== Amuc_0914, Cupin 2 conserved barrel domain protein, Akkermansia muciniphila ==

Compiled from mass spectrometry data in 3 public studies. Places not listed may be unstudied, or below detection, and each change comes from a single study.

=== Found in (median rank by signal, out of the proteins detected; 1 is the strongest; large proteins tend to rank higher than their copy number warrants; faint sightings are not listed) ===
• cultured cells [rank 840 of 1500 (1 study)]

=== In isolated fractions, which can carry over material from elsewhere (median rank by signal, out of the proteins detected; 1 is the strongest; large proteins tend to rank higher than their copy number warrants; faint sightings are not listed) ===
• cultured cells, EV-free supernatant [rank 140 of 1000 (1 study)]

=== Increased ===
• added Akkermansia muciniphila vs Bacteroides caecimuris alone, in control mice — feces of gnotobiotic mice colonized with Bacteroides caecimuris — quantified only in wild type, +Akkermansia (n=6)

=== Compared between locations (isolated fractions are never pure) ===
• extracellular vesicles vs EV-free supernatant — secreted fractions of Akkermansia muciniphila culture medium — quantified only in EV-free supernatant (n=3)